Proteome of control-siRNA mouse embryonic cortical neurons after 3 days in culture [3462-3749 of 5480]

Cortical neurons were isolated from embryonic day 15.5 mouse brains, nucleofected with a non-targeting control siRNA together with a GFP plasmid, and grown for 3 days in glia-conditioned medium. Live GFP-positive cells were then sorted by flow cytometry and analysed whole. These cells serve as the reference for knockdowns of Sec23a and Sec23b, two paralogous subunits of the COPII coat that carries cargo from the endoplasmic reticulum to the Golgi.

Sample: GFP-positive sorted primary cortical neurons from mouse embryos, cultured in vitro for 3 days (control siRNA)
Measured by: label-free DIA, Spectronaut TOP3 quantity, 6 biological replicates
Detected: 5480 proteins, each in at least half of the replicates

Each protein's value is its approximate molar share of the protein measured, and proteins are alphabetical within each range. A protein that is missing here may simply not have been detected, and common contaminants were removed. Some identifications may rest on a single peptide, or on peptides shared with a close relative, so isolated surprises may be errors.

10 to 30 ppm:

Abr
Acsf2
Actl6b
Afap1
Ak6
Aktip
Aldh16a1
Aldh1b1
Amdhd2
Anxa7
Arhgef1
Arid4b
Arl15
Arl6ip4
Arx
Asl
Ate1
Atp2b2
Atp6v0c
Atp6v1g2
Atrn
Babam2
Bckdk
Birc6
Blvrb
Bola3
Borcs7
Cadm3
Cars2
Cav1
Cdc37l1
Cend1
Cep131
Chn1
Chp1
Clcc1
Cpt2
Crabp1
Ctc1
Cux1
Dars2
Daxx
Dbr1
Dcaf1
Ddrgk1
Ddx3y
Dhrs13
Dicer1
Dimt1
Dnajb12
Dpf1
Dpp8
Dtx3
Dus2
Dvl2
Echdc1
Eif4enif1
Elp5
Emc10
Emc3
Emsy
Ep300
Ess2
Exosc1
Fahd2a
Fam193a
Fam32a
Fam76a
Fbxo21
Fchsd2
Fgd4
Fnta
Fyn
Gabbr1
Gak
Gan
Gbe1
Gcc1
Git2
Gkap1
Gle1
Gnb2
Gng12
Gnpnat1
Golph3l
Gorab
Gpatch8
Gramd4
Gria1
Grid2ip
Gsn
Gss
Hat1
Heatr6
Hirip3
Hmox1
Homer1
Homer3
Hpcal1
Hsd17b7
Hsdl2
Ica1
Ilk
Imp3
Ing4
Isca2
Itga6
Jmy
Kcmf1
Kctd12
Kiaa1549
Kpna4
L2hgdh
Lamtor3
Lmtk3
Lysmd1
Mafg
Mbd1
Mcm3ap
Mcu
Med23
Med24
Med29
Meis2
Mettl1
Mindy1
Mink1
Mkrn2
Mob2
Mrpl4
Mrpl48
Mrpl55
Mrps14
Mrps21
Mrps7
Mtmr1
Mtpap
Mycbp2
Ncoa1
Ndufaf7
Nemf
Neo1
Nfs1
Ngdn
Nkap
Nkrf
Noc2l
Nol11
Npc1
Nptn
Nsmce3
Nt5c3a
Ocrl
Olfm1
Pak5
Pcbd2
Pcbp3
Pcbp4
Pcdh8
Pdlim4
Pdxk
Pfkfb2
Pgm2l1
Phactr4
Phf10
Phip
Pi4k2a
Pigs
Plcl1
Plppr3
Plxna2
Pola1
Pola2
Pole3
Polr1a
Polr3d
Pou3f3
Ppox
Ppp1r12c
Ppp2r2b
Ppp6r2
Prcp
Prepl
Prkab1
Prpf18
Psme4
Ptges2
Pus10
Pygm
Q8R3Y5 (Uncharacterized protein C19orf47 homolog)
Q9D7E4 (UPF0449 protein C19orf25 homolog)
Rab11fip5
Rabggtb
Ralb
Rars2
Rbm34
Rbmx2
Rbpj
Rbsn
Rcbtb2
Rcn3
Rdh13
Rela
Retreg3
Rex1bd
Rfc1
Rhog
Rragc
Rrp1b
Sbno1
Sdad1
Sec24a
Sec61g
Selenof
Serpinb6
Shoc2
Sirt5
Slain1
Slc12a2
Slc30a9
Slc35b2
Slmap
Slx9
Smarcad1
Smc6
Smg9
Smpd2
Smpd4
Snx16
Snx17
Snx18
Sox5
Ssh2
Ssna1
Stk38
Sugp2
Syngr1
Tab1
Taok1
Tbc1d13
Tbrg4
Tecpr1
Ten1
Tex10
Tfb1m
Thnsl1
Tigar
Tk2
Tmed2
Tmem115
Tmem14c
Tmem65
Tnrc6c
Tom1
Tor1aip2
Tpd52
Trappc13
Trappc14
Trmt10c
Trmt1l
Tut4
Ube2j1
Ube4a
Ubxn4
Ugdh
Uhrf2
Unc45a
Uqcc1
Utp11
Utp15
Utp3
Utp4
Virma
Vps35l
Vps39
Vps4b
Washc3
Yeats4
Yipf4
Yrdc
Zbtb20
Zbtb8os
Zcrb1
Zhx3
Znf280d
Znf385a
Znf622
Znf768